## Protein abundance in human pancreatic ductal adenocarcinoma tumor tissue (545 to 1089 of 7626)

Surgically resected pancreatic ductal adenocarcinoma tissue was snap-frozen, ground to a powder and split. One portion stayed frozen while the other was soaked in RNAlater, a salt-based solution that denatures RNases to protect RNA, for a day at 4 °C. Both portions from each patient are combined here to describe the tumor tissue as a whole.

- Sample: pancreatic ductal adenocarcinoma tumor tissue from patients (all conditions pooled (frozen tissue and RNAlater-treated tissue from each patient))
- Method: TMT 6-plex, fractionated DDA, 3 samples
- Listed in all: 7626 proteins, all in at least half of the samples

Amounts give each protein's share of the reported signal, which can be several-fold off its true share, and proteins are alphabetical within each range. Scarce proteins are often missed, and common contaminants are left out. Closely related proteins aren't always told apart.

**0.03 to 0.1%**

| symbol | description |
| --- | --- |
| ADH1B | All-trans-retinol dehydrogenase [NAD(+)] ADH1B |
| ADH5 | Alcohol dehydrogenase class-3 |
| ALDH1L2 | Mitochondrial 10-formyltetrahydrofolate dehydrogenase |
| ANXA3 | Annexin A3 |
| AP3B1 | AP-3 complex subunit beta-1 |
| APCS | Serum amyloid P-component |
| ARF4 | ADP-ribosylation factor 4 |
| ASPH | Aspartyl/asparaginyl beta-hydroxylase |
| ATP6V1A | V-type proton ATPase catalytic subunit A |
| CAT | Catalase |
| CBR1 | Carbonyl reductase [NADPH] 1 |
| COL18A1 | Collagen alpha-1(XVIII) chain |
| COMT | Catechol O-methyltransferase |
| COX4I1 | Cytochrome c oxidase subunit 4 isoform 1, mitochondrial |
| CTNNB1 | Catenin beta-1 |
| CTSG | Cathepsin G |
| CYFIP1 | Cytoplasmic FMR1-interacting protein 1 |
| DARS1 | Aspartate--tRNA ligase, cytoplasmic |
| DCTN2 | Dynactin subunit 2 |
| DDOST | Dolichyl-diphosphooligosaccharide--protein glycosyltransferase 48 kDa subunit |
| DDX17 | Probable ATP-dependent RNA helicase DDX17 |
| DDX39B | Spliceosome RNA helicase DDX39B |
| DIAPH1 | Protein diaphanous homolog 1 |
| DNAJB11 | DnaJ homolog subfamily B member 11 |
| DNM2 | Dynamin-2 |
| EEF1D | Elongation factor 1-delta |
| EFTUD2 | 116 kDa U5 small nuclear ribonucleoprotein component |
| EHD4 | EH domain-containing protein 4 |
| EIF2S1 | Eukaryotic translation initiation factor 2 subunit 1 |
| EIF3C/EIF3CL | Eukaryotic translation initiation factor 3 subunit C |
| FKBP9 | Peptidyl-prolyl cis-trans isomerase FKBP9 |
| FLII | Protein flightless-1 homolog |
| FSCN1 | Fascin |
| G6PD | Glucose-6-phosphate 1-dehydrogenase |
| GLG1 | Golgi apparatus protein 1 |
| HNRNPDL | Heterogeneous nuclear ribonucleoprotein D-like |
| HSPE1-MOB4 | HSPE1-MOB4 readthrough |
| IARS2 | Isoleucine--tRNA ligase, mitochondrial |
| IFI16 | Gamma-interferon-inducible protein 16 |
| ILK | Scaffold protein ILK |
| ITIH4 | Inter-alpha-trypsin inhibitor heavy chain H4 |
| JCHAIN | Immunoglobulin J chain |
| KARS1 | Lysine--tRNA ligase |
| LIMS1 | LIM and senescent cell antigen-like-containing domain protein 1 |
| MAPK1 | Mitogen-activated protein kinase 1 |
| MLEC | Malectin |
| MYLK | Myosin light chain kinase, smooth muscle |
| MYO1E | Unconventional myosin-Ie |
| NANS | N-acetylneuraminate-9-phosphate synthase |
| NARS1 | Asparagine--tRNA ligase, cytoplasmic |
| NDUFS1 | NADH-ubiquinone oxidoreductase 75 kDa subunit, mitochondrial |
| NNMT | Nicotinamide N-methyltransferase |
| NOMO2/NOMO3/NOMO1 | BOS complex subunit NOMO2 |
| NONO | Non-POU domain-containing octamer-binding protein |
| NUTF2 | Nuclear transport factor 2 |
| PARK7 | Parkinson disease protein 7 |
| PARVA | Alpha-parvin |
| PDLIM1 | PDZ and LIM domain protein 1 |
| PML | Protein PML |
| PPA2 | Inorganic pyrophosphatase 2, mitochondrial |
| PPP2R1A | Serine/threonine-protein phosphatase 2A 65 kDa regulatory subunit A alpha isoform |
| PSMA5 | Proteasome subunit alpha type-5 |
| PSMA7 | Proteasome subunit alpha type-7 |
| PSMC1 | 26S proteasome regulatory subunit 4 |
| PSMC3 | 26S proteasome regulatory subunit 6A |
| PYGL | Glycogen phosphorylase, liver form |
| QARS1 | Glutamine--tRNA ligase |
| RAB14 | Ras-related protein Rab-14 |
| RNPEP | Aminopeptidase B |
| RPL18 | Large ribosomal subunit protein eL18 |
| RPL27 | Large ribosomal subunit protein eL27 |
| RPL5 | Large ribosomal subunit protein uL18 |
| RPS11 | Small ribosomal subunit protein uS17 |
| RPS13 | Small ribosomal subunit protein uS15 |
| RPS19 | Small ribosomal subunit protein eS19 |
| RPS24 | Small ribosomal subunit protein eS24 |
| RPS7 | Small ribosomal subunit protein eS7 |
| RTCB | RNA-splicing ligase RtcB homolog |
| SDHA | Succinate dehydrogenase [ubiquinone] flavoprotein subunit, mitochondrial |
| SDHB | Succinate dehydrogenase [ubiquinone] iron-sulfur subunit, mitochondrial |
| SEC24D | Protein transport protein Sec24D |
| SEPTIN7 | Septin-7 |
| SH3BGRL | Adapter SH3BGRL |
| SRI | Sorcin |
| SRP72 | Signal recognition particle subunit SRP72 |
| STAT3 | Signal transducer and activator of transcription 3 |
| STOM | Stomatin |
| TMOD3 | Tropomodulin-3 |
| TUBA1A/TUBA3E | Tubulin alpha-1A chain |
| TUBB4B | Tubulin beta-4B chain |
| TYMP | Thymidine phosphorylase |
| UBE2N/UBE2NL | Ubiquitin-conjugating enzyme E2 N |
| UGDH | UDP-glucose 6-dehydrogenase |
| UQCRC2 | Cytochrome b-c1 complex subunit 2, mitochondrial |
| VWF | von Willebrand factor |
| WARS1 | Tryptophan--tRNA ligase, cytoplasmic |

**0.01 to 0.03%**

| gene name | protein |
| --- | --- |
| A1BG | Alpha-1B-glycoprotein |
| ABAT | 4-aminobutyrate aminotransferase, mitochondrial |
| ABCE1 | ATP-binding cassette sub-family E member 1 |
| ACAA2 | 3-ketoacyl-CoA thiolase, mitochondrial |
| ACAD9 | Complex I assembly factor ACAD9, mitochondrial |
| ACADM | Medium-chain specific acyl-CoA dehydrogenase, mitochondrial |
| ACSL1 | Long-chain-fatty-acid--CoA ligase 1 |
| ACTR1A | Alpha-centractin |
| ADAR | Double-stranded RNA-specific adenosine deaminase |
| ADD1 | Alpha-adducin |
| ADD3 | Gamma-adducin |
| AFDN | Afadin |
| AFM | Afamin |
| AGRN | Agrin |
| AHNAK2 | Protein AHNAK2 |
| AHSG | Alpha-2-HS-glycoprotein |
| AIFM1 | Apoptosis-inducing factor 1, mitochondrial |
| AK3 | GTP:AMP phosphotransferase AK3, mitochondrial |
| ALDH18A1 | Delta-1-pyrroline-5-carboxylate synthase |
| ALDH1B1 | Aldehyde dehydrogenase X, mitochondrial |
| ALDH3A2 | Aldehyde dehydrogenase family 3 member A2 |
| ALDH6A1 | Methylmalonate-semialdehyde/malonate-semialdehyde dehydrogenase [acylating], mitochondrial |
| ALOX5 | Polyunsaturated fatty acid 5-lipoxygenase |
| ANP32A | Acidic leucine-rich nuclear phosphoprotein 32 family member A |
| ANPEP | Aminopeptidase N |
| ANXA11 | Annexin A11 |
| AP1G1 | AP-1 complex subunit gamma-1 |
| AP2A2 | AP-2 complex subunit alpha-2 |
| AP2M1 | AP-2 complex subunit mu |
| AP3D1 | AP-3 complex subunit delta-1 |
| APMAP | Adipocyte plasma membrane-associated protein |
| APOA4 | Apolipoprotein A-IV |
| APOE | Apolipoprotein E |
| APOH | Beta-2-glycoprotein 1 |
| APRT | Adenine phosphoribosyltransferase |
| ARPC3 | Actin-related protein 2/3 complex subunit 3 |
| ARPC5 | Actin-related protein 2/3 complex subunit 5 |
| ATP13A1 | Endoplasmic reticulum transmembrane helix translocase |
| ATP1B1 | Sodium/potassium-transporting ATPase subunit beta-1 |
| ATP1B3 | Sodium/potassium-transporting ATPase subunit beta-3 |
| ATP2B4 | Plasma membrane calcium-transporting ATPase 4 |
| ATP5PB | ATP synthase peripheral stalk subunit b, mitochondrial |
| ATP6V0D1 | V-type proton ATPase subunit d 1 |
| ATP6V1B2 | V-type proton ATPase subunit B, brain isoform |
| AZGP1 | Zinc-alpha-2-glycoprotein |
| BASP1 | Brain acid soluble protein 1 |
| BLVRA | Biliverdin reductase A |
| C1QBP | Complement component 1 Q subcomponent-binding protein, mitochondrial |
| C6 | Complement component C6 |
| C7 | Complement component C7 |
| CA2 | Carbonic anhydrase 2 |
| CAMK2D | Calcium/calmodulin-dependent protein kinase type II subunit delta |
| CAPNS1 | Calpain small subunit 1 |
| CAPZA2 | F-actin-capping protein subunit alpha-2 |
| CAST | Calpastatin |
| CBX3 | Chromobox protein homolog 3 |
| CBX5 | Chromobox protein homolog 5 |
| CCAR2 | Cell cycle and apoptosis regulator protein 2 |
| CD44 | CD44 antigen |
| CD55 | Complement decay-accelerating factor |
| CD81 | CD81 antigen |
| CD9 | CD9 antigen |
| CDK5RAP3 | CDK5 regulatory subunit-associated protein 3 |
| CHD4 | Chromodomain-helicase-DNA-binding protein 4 |
| CHID1 | Chitinase domain-containing protein 1 |
| CIRBP | Cold-inducible RNA-binding protein |
| CKAP5 | Cytoskeleton-associated protein 5 |
| CLIC4 | Chloride intracellular channel protein 4 |
| CLTA | Clathrin light chain A |
| CMPK1 | UMP-CMP kinase |
| CNP | 2',3'-cyclic-nucleotide 3'-phosphodiesterase |
| COL15A1 | Collagen alpha-1(XV) chain |
| COL4A1 | Collagen alpha-1(IV) chain |
| COMP | Cartilage oligomeric matrix protein |
| COPS2 | COP9 signalosome complex subunit 2 |
| CORO1B | Coronin-1B |
| COX5A | Cytochrome c oxidase subunit 5A, mitochondrial |
| CPNE1 | Copine-1 |
| CPNE3 | Copine-3 |
| CPT2 | Carnitine O-palmitoyltransferase 2, mitochondrial |
| CRYZ | Quinone oxidoreductase |
| CSE1L | Exportin-2 |
| CTHRC1 | Collagen triple helix repeat-containing protein 1 |
| CTNND1 | Catenin delta-1 |
| CTSC | Dipeptidyl peptidase 1 |
| CYB5R1 | NADH-cytochrome b5 reductase 1 |
| CYCS | Cytochrome c |
| DBI | Acyl-CoA-binding protein |
| DBN1 | Drebrin |
| DBNL | Drebrin-like protein |
| DCTN1 | Dynactin subunit 1 |
| DDAH2 | Putative hydrolase DDAH2 |
| DDX19A | ATP-dependent RNA helicase DDX19A |
| DECR1 | 2,4-dienoyl-CoA reductase [(3E)-enoyl-CoA-producing], mitochondrial |
| DHX15 | ATP-dependent RNA helicase DHX15 |
| DLAT | Dihydrolipoyllysine-residue acetyltransferase component of pyruvate dehydrogenase complex, mitochondrial |
| DNAJB1 | DnaJ homolog subfamily B member 1 |
| DNAJC13 | DnaJ homolog subfamily C member 13 |
| DNAJC8 | DnaJ homolog subfamily C member 8 |
| DPEP1 | Dipeptidase 1 |
| DPP3 | Dipeptidyl peptidase 3 |
| DST | Dystonin |
| DYNC1LI2 | Cytoplasmic dynein 1 light intermediate chain 2 |
| ECH1 | Delta(3,5)-Delta(2,4)-dienoyl-CoA isomerase, mitochondrial |
| ECI1 | Enoyl-CoA delta isomerase 1, mitochondrial |
| ECPAS | Proteasome adapter and scaffold protein ECM29 |
| EFHD2 | EF-hand domain-containing protein D2 |
| EHD1 | EH domain-containing protein 1 |
| EIF2AK2 | Interferon-induced, double-stranded RNA-activated protein kinase |
| EIF2S2 | Eukaryotic translation initiation factor 2 subunit 2 |
| EIF2S3/EIF2S3B | Eukaryotic translation initiation factor 2 subunit 3 |
| EIF3B | Eukaryotic translation initiation factor 3 subunit B |
| EIF3H | Eukaryotic translation initiation factor 3 subunit H |
| EIF3I | Eukaryotic translation initiation factor 3 subunit I |
| EIF3L | Eukaryotic translation initiation factor 3 subunit L |
| EIF3M | Eukaryotic translation initiation factor 3 subunit M |
| EIF4A1 | Eukaryotic initiation factor 4A-I |
| EIF4B | Eukaryotic translation initiation factor 4B |
| EIF4G2 | Eukaryotic translation initiation factor 4 gamma 2 |
| ENPP1 | Ectonucleotide pyrophosphatase/phosphodiesterase family member 1 |
| ENTPD1 | Ectonucleoside triphosphate diphosphohydrolase 1 |
| EPPK1 | Epiplakin |
| ERLIN2 | Erlin-2 |
| ERP27 | Endoplasmic reticulum resident protein 27 |
| ESD | S-formylglutathione hydrolase |
| ESYT2 | Extended synaptotagmin-2 |
| ETFA | Electron transfer flavoprotein subunit alpha, mitochondrial |
| ETFB | Electron transfer flavoprotein subunit beta |
| EWSR1 | RNA-binding protein EWS |
| F2 | Prothrombin |
| FAM120A | Constitutive coactivator of PPAR-gamma-like protein 1 |
| FARSB | Phenylalanine--tRNA ligase beta subunit |
| FBLN5 | Fibulin-5 |
| FCGBP | IgGFc-binding protein |
| FERMT3 | Fermitin family homolog 3 |
| FHL1 | Four and a half LIM domains protein 1 |
| FHOD1 | FH1/FH2 domain-containing protein 1 |
| FKBP10 | Peptidyl-prolyl cis-trans isomerase FKBP10 |
| FKBP11 | Peptidyl-prolyl cis-trans isomerase FKBP11 |
| FKBP3 | Peptidyl-prolyl cis-trans isomerase FKBP3 |
| FKBP4 | Peptidyl-prolyl cis-trans isomerase FKBP4 |
| FUBP1 | Far upstream element-binding protein 1 |
| FUS | RNA-binding protein FUS |
| GAA | Lysosomal alpha-glucosidase |
| GALNT2 | Polypeptide N-acetylgalactosaminyltransferase 2 |
| GAR1 | H/ACA ribonucleoprotein complex subunit 1 |
| GARS1 | Glycine--tRNA ligase |
| GART | Trifunctional purine biosynthetic protein adenosine-3 |
| GATD3 | Glutamine amidotransferase-like class 1 domain-containing protein 3, mitochondrial |
| GBP1 | Guanylate-binding protein 1 |
| GDI1 | Rab GDP dissociation inhibitor alpha |
| GFPT1 | Glutamine--fructose-6-phosphate aminotransferase [isomerizing] 1 |
| GGT5 | Glutathione hydrolase 5 proenzyme |
| GLO1 | Lactoylglutathione lyase |
| GLOD4 | Glyoxalase domain-containing protein 4 |
| GMDS | GDP-mannose 4,6 dehydratase |
| GNA11 | Guanine nucleotide-binding protein subunit alpha-11 |
| GNAS | Guanine nucleotide-binding protein G(s) subunit alpha isoforms XLas |
| GNB1 | Guanine nucleotide-binding protein G(I)/G(S)/G(T) subunit beta-1 |
| GNB2 | Guanine nucleotide-binding protein G(I)/G(S)/G(T) subunit beta-2 |
| GNB4 | Guanine nucleotide-binding protein subunit beta-4 |
| GOLGA3 | Golgin subfamily A member 3 |
| GPD2 | Glycerol-3-phosphate dehydrogenase, mitochondrial |
| GPX1 | Glutathione peroxidase 1 |
| GPX3 | Glutathione peroxidase 3 |
| GSPT1 | Eukaryotic peptide chain release factor GTP-binding subunit ERF3A |
| GSR | Glutathione reductase, mitochondrial |
| GSTK1 | Glutathione S-transferase kappa 1 |
| GTF2I | General transcription factor II-I |
| GUSB | Beta-glucuronidase |
| H1-2 | Histone H1.2 |
| H2AZ2/H2AZ1 | Histone H2A.V |
| H3-7 | Histone H3-7 |
| H6PD | GDH/6PGL endoplasmic bifunctional protein |
| HARS1 | Histidine--tRNA ligase, cytoplasmic |
| HBD | Hemoglobin subunit delta |
| HEXA | Beta-hexosaminidase subunit alpha |
| HGS | Hepatocyte growth factor-regulated tyrosine kinase substrate |
| HIBCH | 3-hydroxyisobutyryl-CoA hydrolase, mitochondrial |
| HLA-A | HLA class I histocompatibility antigen, A alpha chain |
| HM13 | Signal peptide peptidase |
| HMGB2 | High mobility group protein B2 |
| HMGCS2 | Hydroxymethylglutaryl-CoA synthase, mitochondrial |
| HNRNPA0 | Heterogeneous nuclear ribonucleoprotein A0 |
| HNRNPH1 | Heterogeneous nuclear ribonucleoprotein H |
| HSD17B10 | 3-hydroxyacyl-CoA dehydrogenase type-2 |
| HSD17B11 | Estradiol 17-beta-dehydrogenase 11 |
| HSD17B12 | Very-long-chain 3-oxoacyl-CoA reductase |
| HSPE1 | 10 kDa heat shock protein, mitochondrial |
| HSPH1 | Heat shock protein 105 kDa |
| IDH3A | Isocitrate dehydrogenase [NAD] subunit alpha, mitochondrial |
| IFI30 | Gamma-interferon-inducible lysosomal thiol reductase |
| IGHG3 | Immunoglobulin heavy constant gamma 3 |
| IGHV3-7/IGHV3-48/IGHV3-11/… | Immunoglobulin heavy variable 3-7 |
| IKBIP | Inhibitor of nuclear factor kappa-B kinase-interacting protein |
| ILF2 | Interleukin enhancer-binding factor 2 |
| INF2 | Inverted formin-2 |
| ITGB5 | Integrin beta-5 |
| ITPR2 | Inositol 1,4,5-trisphosphate-gated calcium channel ITPR2 |
| ITPR3 | Inositol 1,4,5-trisphosphate-gated calcium channel ITPR3 |
| JUP | Junction plakoglobin |
| KANK2 | KN motif and ankyrin repeat domain-containing protein 2 |
| KCTD12 | BTB/POZ domain-containing protein KCTD12 |
| KHDRBS1 | KH domain-containing, RNA-binding, signal transduction-associated protein 1 |
| KHSRP | Far upstream element-binding protein 2 |
| KIAA1217 | Sickle tail protein homolog |
| KIF13B | Kinesin-like protein KIF13B |
| LACTB | Serine beta-lactamase-like protein LACTB, mitochondrial |
| LARS1 | Leucine--tRNA ligase, cytoplasmic |
| LASP1 | LIM and SH3 domain protein 1 |
| LCN2 | Neutrophil gelatinase-associated lipocalin |
| LETM1 | Mitochondrial proton/calcium exchanger protein |
| LGALS3 | Galectin-3 |
| LGALS4 | Galectin-4 |
| LMCD1 | LIM and cysteine-rich domains protein 1 |
| LONP1 | Lon protease homolog, mitochondrial |
| LRBA | Lipopolysaccharide-responsive and beige-like anchor protein |
| LRRC59 | Leucine-rich repeat-containing protein 59 |
| LTBP2 | Latent-transforming growth factor beta-binding protein 2 |
| MANF | Mesencephalic astrocyte-derived neurotrophic factor |
| MAOB | Amine oxidase [flavin-containing] B |
| MAP1A | Microtubule-associated protein 1A |
| MAPRE1 | Microtubule-associated protein RP/EB family member 1 |
| MARCKS | Myristoylated alanine-rich C-kinase substrate |
| MARS1 | Methionine--tRNA ligase, cytoplasmic |
| ME2 | NAD-dependent malic enzyme, mitochondrial |
| MGST3 | Glutathione S-transferase 3, mitochondrial |
| MIA3 | Transport and Golgi organization protein 1 homolog |
| MIF | Macrophage migration inhibitory factor |
| MOGS | Mannosyl-oligosaccharide glucosidase |
| MRC2 | C-type mannose receptor 2 |
| MT-CO2 | Cytochrome c oxidase subunit 2 |
| MTDH | Protein LYRIC |
| MUC5AC | Mucin-5AC |
| MX1 | Interferon-induced GTP-binding protein Mx1 |
| MYL6B | Myosin light chain 6B |
| MYO18A | Unconventional myosin-XVIIIa |
| MYO6 | Unconventional myosin-VI |
| NAPA | Alpha-soluble NSF attachment protein |
| NCKAP1 | Nck-associated protein 1 |
| NDUFA5 | NADH dehydrogenase [ubiquinone] 1 alpha subcomplex subunit 5 |
| NDUFA9 | NADH dehydrogenase [ubiquinone] 1 alpha subcomplex subunit 9, mitochondrial |
| NDUFAB1 | Acyl carrier protein, mitochondrial |
| NDUFS3 | NADH dehydrogenase [ubiquinone] iron-sulfur protein 3, mitochondrial |
| NDUFV1 | NADH dehydrogenase [ubiquinone] flavoprotein 1, mitochondrial |
| NES | Nestin |
| NEXN | Nexilin |
| NIBAN1 | Protein Niban 1 |
| NME1 | Nucleoside diphosphate kinase A |
| NOP56 | Nucleolar protein 56 |
| NOP58 | Nucleolar protein 58 |
| NUCB1 | Nucleobindin-1 |
| NUCB2 | Nucleobindin-2 |
| NUP93 | Nuclear pore complex protein Nup93 |
| OLA1 | Obg-like ATPase 1 |
| OPA1 | Dynamin-like GTPase OPA1, mitochondrial |
| ORM1 | Alpha-1-acid glycoprotein 1 |
| ORM2 | Alpha-1-acid glycoprotein 2 |
| OSBP | Oxysterol-binding protein 1 |
| P4HA1 | Prolyl 4-hydroxylase subunit alpha-1 |
| PABPC4 | Polyadenylate-binding protein 4 |
| PAFAH1B1 | Platelet-activating factor acetylhydrolase IB subunit beta |
| PARP4 | Protein mono-ADP-ribosyltransferase PARP4 |
| PCBP2 | Poly(rC)-binding protein 2 |
| PCK2 | Phosphoenolpyruvate carboxykinase [GTP], mitochondrial |
| PCOLCE | Procollagen C-endopeptidase enhancer 1 |
| PCYOX1 | Prenylcysteine oxidase 1 |
| PDHB | Pyruvate dehydrogenase E1 component subunit beta, mitochondrial |
| PDIA5 | Protein disulfide-isomerase A5 |
| PDLIM3 | PDZ and LIM domain protein 3 |
| PDLIM4 | PDZ and LIM domain protein 4 |
| PDLIM7 | PDZ and LIM domain protein 7 |
| PEA15 | Astrocytic phosphoprotein PEA-15 |
| PFKP | ATP-dependent 6-phosphofructokinase, platelet type |
| PGRMC2 | Membrane-associated progesterone receptor component 2 |
| PHB1 | Prohibitin 1 |
| PHB2 | Prohibitin-2 |
| PHGDH | D-3-phosphoglycerate dehydrogenase |
| PITPNA | Phosphatidylinositol transfer protein alpha isoform |
| PLOD1 | Procollagen-lysine,2-oxoglutarate 5-dioxygenase 1 |
| PLXNB2 | Plexin-B2 |
| PNP | Purine nucleoside phosphorylase |
| POR | NADPH--cytochrome P450 reductase |
| PPL | Periplakin |
| PPP1R12A | Protein phosphatase 1 regulatory subunit 12A |
| PPP4R3B | Serine/threonine-protein phosphatase 4 regulatory subunit 3B |
| PRKAR1A | cAMP-dependent protein kinase type I-alpha regulatory subunit |
| PRKAR2A | cAMP-dependent protein kinase type II-alpha regulatory subunit |
| PRMT1 | Protein arginine N-methyltransferase 1 |
| PRPF19 | Pre-mRNA-processing factor 19 |
| PSMA1 | Proteasome subunit alpha type-1 |
| PSMA3 | Proteasome subunit alpha type-3 |
| PSMA6 | Proteasome subunit alpha type-6 |
| PSMB3 | Proteasome subunit beta type-3 |
| PSMC2 | 26S proteasome regulatory subunit 7 |
| PSMC4 | 26S proteasome regulatory subunit 6B |
| PSMC5 | 26S proteasome regulatory subunit 8 |
| PSMC6 | 26S proteasome regulatory subunit 10B |
| PSMD1 | 26S proteasome non-ATPase regulatory subunit 1 |
| PSMD11 | 26S proteasome non-ATPase regulatory subunit 11 |
| PSMD13 | 26S proteasome non-ATPase regulatory subunit 13 |
| PSMD2 | 26S proteasome non-ATPase regulatory subunit 2 |
| PSMD3 | 26S proteasome non-ATPase regulatory subunit 3 |
| PSMD5 | 26S proteasome non-ATPase regulatory subunit 5 |
| PTGIS | Prostacyclin synthase |
| PTGR1 | Prostaglandin reductase 1 |
| PTPN6 | Tyrosine-protein phosphatase non-receptor type 6 |
| PUF60 | Poly(U)-binding-splicing factor PUF60 |
| PYCARD | Apoptosis-associated speck-like protein containing a CARD |
| RAB10 | Ras-related protein Rab-10 |
| RAB11B | Ras-related protein Rab-11B |
| RAB2A | Ras-related protein Rab-2A |
| RAB3GAP2 | Rab3 GTPase-activating protein non-catalytic subunit |
| RAB5B | Ras-related protein Rab-5B |
| RAB6A | Ras-related protein Rab-6A |
| RAC1/RAC3 | Ras-related C3 botulinum toxin substrate 1 |
| RAD23B | UV excision repair protein RAD23 homolog B |
| RAD50 | DNA repair protein RAD50 |
| RAI14 | Ankycorbin |
| RALY | RNA-binding protein Raly |
| RAP1A | Ras-related protein Rap-1A |
| RBM25 | RNA-binding protein 25 |
| RBMX | RNA-binding motif protein, X chromosome |
| RBP1 | Retinol-binding protein 1 |
| RCN1 | Reticulocalbin-1 |
| RDX | Radixin |
| RECQL | ATP-dependent DNA helicase Q1 |
| REEP5 | Receptor expression-enhancing protein 5 |
| RHOG | Rho-related GTP-binding protein RhoG |
| ROCK2 | Rho-associated protein kinase 2 |
| RPA1 | Replication protein A 70 kDa DNA-binding subunit |
| RPL10 | Large ribosomal subunit protein uL16 |
| RPL12 | Large ribosomal subunit protein uL11 |
| RPL13 | Large ribosomal subunit protein eL13 |
| RPL17 | Large ribosomal subunit protein uL22 |
| RPL21 | Large ribosomal subunit protein eL21 |
| RPL26 | Large ribosomal subunit protein uL24 |
| RPL28 | Large ribosomal subunit protein eL28 |
| RPL30 | Large ribosomal subunit protein eL30 |
| RPL31 | Large ribosomal subunit protein eL31 |
| RPL32 | Large ribosomal subunit protein eL32 |
| RPL35 | Large ribosomal subunit protein uL29 |
| RPL8 | Large ribosomal subunit protein uL2 |
| RPLP1 | Large ribosomal subunit protein P1 |
| RPS12 | Small ribosomal subunit protein eS12 |
| RPS15A | Small ribosomal subunit protein uS8 |
| RPS16 | Small ribosomal subunit protein uS9 |
| RPS18 | Small ribosomal subunit protein uS13 |
| RPS20 | Small ribosomal subunit protein uS10 |
| RPS25 | Small ribosomal subunit protein eS25 |
| RPS6 | Small ribosomal subunit protein eS6 |
| RSU1 | Ras suppressor protein 1 |
| RTRAF | RNA transcription, translation and transport factor protein |
| RUVBL1 | RuvB-like 1 |
| RUVBL2 | RuvB-like 2 |
| SARS1 | Serine--tRNA ligase, cytoplasmic |
| SCARB2 | Lysosome membrane protein 2 |
| SCFD1 | Sec1 family domain-containing protein 1 |
| SCP2 | Sterol carrier protein 2 |
| SEC22B | Vesicle-trafficking protein SEC22b |
| SEC23A | Protein transport protein Sec23A |
| SEC23IP | SEC23-interacting protein |
| SEC24C | Protein transport protein Sec24C |
| SEC61A1/SEC61A2 | Protein transport protein Sec61 subunit alpha isoform 1 |
| SELENBP1 | Methanethiol oxidase |
| SERPING1 | Plasma protease C1 inhibitor |
| SET | Protein SET |
| SF3B2 | Splicing factor 3B subunit 2 |
| SF3B3 | Splicing factor 3B subunit 3 |
| SFRP2 | Secreted frizzled-related protein 2 |
| SLC25A1 | Tricarboxylate transport protein, mitochondrial |
| SLC25A12 | Electrogenic aspartate/glutamate antiporter SLC25A12, mitochondrial |
| SLC25A13 | Electrogenic aspartate/glutamate antiporter SLC25A13, mitochondrial |
| SLC25A5 | ADP/ATP translocase 2 |
| SLK | STE20-like serine/threonine-protein kinase |
| SMARCC2 | SWI/SNF complex subunit SMARCC2 |
| SMC1A | Structural maintenance of chromosomes protein 1A |
| SMC3 | Structural maintenance of chromosomes protein 3 |
| SNRNP70 | U1 small nuclear ribonucleoprotein 70 kDa |
| SNRPD2 | Small nuclear ribonucleoprotein Sm D2 |
| SNX1 | Sorting nexin-1 |
| SNX2 | Sorting nexin-2 |
| SNX5 | Sorting nexin-5 |
| SNX6 | Sorting nexin-6 |
| SNX9 | Sorting nexin-9 |
| SOD1 | Superoxide dismutase [Cu-Zn] |
| SORBS1 | Sorbin and SH3 domain-containing protein 1 |
| SORBS2 | Sorbin and SH3 domain-containing protein 2 |
| SPARC | SPARC |
| SPCS1 | Signal peptidase complex subunit 1 |
| SPCS2 | Signal peptidase complex subunit 2 |
| SRP54 | Signal recognition particle subunit SRP54 |
| SRPRB | Signal recognition particle receptor subunit beta |
| SRSF1 | Serine/arginine-rich splicing factor 1 |
| SSBP1 | Single-stranded DNA-binding protein, mitochondrial |
| SSR1 | Translocon-associated protein subunit alpha |
| STX7 | Syntaxin-7 |
| SUCLA2 | Succinate--CoA ligase [ADP-forming] subunit beta, mitochondrial |
| SUCLG1 | Succinate--CoA ligase [ADP/GDP-forming] subunit alpha, mitochondrial |
| SUPT16H | FACT complex subunit SPT16 |
| SVIL | Supervillin |
| SYNE1 | Nesprin-1 |
| SYNPO2 | Synaptopodin-2 |
| TCERG1 | Transcription elongation regulator 1 |
| TECR | Very-long-chain enoyl-CoA reductase |
| TFAM | Transcription factor A, mitochondrial |
| TFG | Protein TFG |
| TGFB1I1 | Transforming growth factor beta-1-induced transcript 1 protein |
| TIMP1 | Metalloproteinase inhibitor 1 |
| TJP1 | Tight junction protein 1 |
| TM9SF2 | Transmembrane 9 superfamily member 2 |
| TMED2 | Transmembrane emp24 domain-containing protein 2 |
| TMED7 | Transmembrane emp24 domain-containing protein 7 |
| TMEM43 | Transmembrane protein 43 |
| TMPO | Lamina-associated polypeptide 2, isoform alpha |
| TNPO1 | Transportin-1 |
| TOMM70 | Mitochondrial import receptor subunit TOM70 |
| TOP1 | DNA topoisomerase 1 |
| TOP2B | DNA topoisomerase 2-beta |
| TPD52L2 | Tumor protein D54 |
| TPP2 | Tripeptidyl-peptidase 2 |
| TPSAB1/TPSB2 | Tryptase alpha/beta-1 |
| TRIM25 | E3 ubiquitin/ISG15 ligase TRIM25 |
| TRIM28 | Transcription intermediary factor 1-beta |
| TSPAN8 | Tetraspanin-8 |
| TUBB8 | Tubulin beta-8 chain |
| TWF1 | Twinfilin-1 |
| TWF2 | Twinfilin-2 |
| TXNRD1 | Thioredoxin reductase 1, cytoplasmic |
| UACA | Uveal autoantigen with coiled-coil domains and ankyrin repeats |
| UBA6 | Ubiquitin-like modifier-activating enzyme 6 |
| UBR4 | E3 ubiquitin-protein ligase UBR4 |
| UCHL1 | Ubiquitin carboxyl-terminal hydrolase isozyme L1 |
| UFL1 | E3 UFM1-protein ligase 1 |
| UPF1 | Regulator of nonsense transcripts 1 |
| UQCRC1 | Cytochrome b-c1 complex subunit 1, mitochondrial |
| USP14 | Ubiquitin carboxyl-terminal hydrolase 14 |
| USP5 | Ubiquitin carboxyl-terminal hydrolase 5 |
| USP7 | Ubiquitin carboxyl-terminal hydrolase 7 |
| USP9X | Ubiquitin carboxyl-terminal hydrolase 9X |
| VAPA | Vesicle-associated membrane protein-associated protein A |
| VASP | Vasodilator-stimulated phosphoprotein |
| VBP1 | Prefoldin subunit 3 |
| VDAC3 | Non-selective voltage-gated ion channel VDAC3 |
| VPS26A | Vacuolar protein sorting-associated protein 26A |
| WASF2 | Actin-binding protein WASF2 |
| XPNPEP1 | Xaa-Pro aminopeptidase 1 |
| YARS1 | Tyrosine--tRNA ligase, cytoplasmic |
| ZYX | Zyxin |